# Kin of IRRE-like protein 1 (Kirrel1) in Rattus norvegicus

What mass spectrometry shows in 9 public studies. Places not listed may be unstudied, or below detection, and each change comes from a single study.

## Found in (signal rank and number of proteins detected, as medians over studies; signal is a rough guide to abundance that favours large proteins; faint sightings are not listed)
glomerulus: #750 of 6200 (1 study)
urine: #1200 of 1900 (1 study)
kidney tubules: #2600 of 5900 (1 study)
bone marrow mesenchymal stromal cells: #2900 of 7300 (1 study)
cardiac fibroblasts: #1800 of 2800 (1 study)
primitive heart tube: #3200 of 7100 (1 study)
atrial cardiomyocytes: #2700 of 4400 (1 study)
heart primordium: #3800 of 7200 (1 study)
kidney: #3900 of 7600 (2 studies, 3700 to 4200)
cardiomyocytes: #3800 of 5500 (1 study)

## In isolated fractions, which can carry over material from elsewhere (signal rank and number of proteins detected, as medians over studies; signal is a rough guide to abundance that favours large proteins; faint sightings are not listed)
L6 myoblasts, membranes: #630 of 6200 (1 study)

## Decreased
membrane-enriched fraction of rat L6 myoblast cell line differentiated into myotubes | 1 day of differentiation vs undifferentiated myoblasts | 1.5-fold (n=3)
membrane-enriched fraction of rat L6 myoblast cell line differentiated into myotubes | 3 days of differentiation vs undifferentiated myoblasts | 1.9-fold (n=3)
membrane-enriched fraction of rat L6 myoblast cell line differentiated into myotubes | 7-day myotubes vs undifferentiated myoblasts | 2.5-fold (n=3)

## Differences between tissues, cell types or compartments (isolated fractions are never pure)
Rattus norvegicus | cardiac fibroblasts vs cardiomyocytes | 1.8-fold higher (n=3)
Rattus norvegicus | tubules vs glomeruli, after ex vivo perifusion | 12-fold lower (n=3)